# Zbtb44 Zinc finger and BTB domain-containing protein 44, Mus musculus [Q8R0A2]

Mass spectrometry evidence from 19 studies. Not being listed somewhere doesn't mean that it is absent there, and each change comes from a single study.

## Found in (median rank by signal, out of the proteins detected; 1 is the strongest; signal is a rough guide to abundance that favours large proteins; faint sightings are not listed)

* CGR8 cells  rank 2600 of 6000 (1 study)
* embryonic stem cells  rank 3400 of 6600 (6 studies, 2600 to 4400)
* ML-1 cells  rank 4600 of 7100 (1 study)
* glomerulus  rank 4900 of 7400 (2 studies, 4200 to 5600)
* hepatoma cells  rank 5400 of 8600 (1 study)

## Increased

* 2i + LIF medium vs serum + LIF medium, in chromatin purified by SPACE from 46C mouse embryonic stem cells: 2.8× (n=2)
* 2i + LIF medium vs serum + LIF medium, in 46C mouse embryonic stem cells: 1.7× (n=2)

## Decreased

* anti-IgM + anti-CD40 (40 h) vs naive, in B cells purified from lymph nodes of adult C57BL/6 mice: quantified only in naive (n=3)
* Compound 27 Elovl1 inhibitor (7 days) vs vehicle, in membrane fraction of bone marrow cells from INR leukemic mice co-cultured with bone marrow endothelial cells: 3.5× (n=3)
* 24 h of epiblast-like cell induction vs untreated, in mouse embryonic stem cells (E14TG2a) differentiated towards epiblast-like cells: 1.9× (n=4)
* 48 h of epiblast-like cell induction vs untreated, in mouse embryonic stem cells (E14TG2a) differentiated towards epiblast-like cells: 7.8× (n=4)
* 72 h of epiblast-like cell induction vs untreated, in mouse embryonic stem cells (E14TG2a) differentiated towards epiblast-like cells: 5.1× (n=4)
* 4 weeks vs 1 week of age, in kidney of C57BL/6J mice: 1.6× (n=10)
* round spermatids vs late diplotene spermatocytes, in sorted male germ cells from mouse testis: 2.6× (n=3)

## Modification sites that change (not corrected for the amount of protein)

* S135 phosphorylation (Q8R0A2): etoposide (0.5 µM, 4 h) vs untreated, in mouse embryonic stem cells grown in SILAC medium: 7.3× higher (n=2)
* S159 phosphorylation (Q8R0A2): 72 h of epiblast-like cell induction vs untreated, in mouse embryonic stem cells (E14TG2a) differentiated towards epiblast-like cells: quantified only in 0 min (n=4)
* S159 phosphorylation (UID75825): 1 Gy X-rays vs unirradiated, 5 min after irradiation, in mouse IB10 embryonic stem cells: 7.7× lower (n=6)
* S161 phosphorylation (Q8R0A2): quizartinib (24 h) vs untreated, in mouse Ba/F3 cells expressing FLT3-ITD with the insertion in the juxtamembrane domain: 1.7× higher (n=4)
* S161 phosphorylation (Q8R0A2): 72 h of epiblast-like cell induction vs untreated, in mouse embryonic stem cells (E14TG2a) differentiated towards epiblast-like cells: 8.1× lower (n=4)
* S191 phosphorylation (Q8R0A2): 72 h of epiblast-like cell induction vs untreated, in mouse embryonic stem cells (E14TG2a) differentiated towards epiblast-like cells: 10× lower (n=4)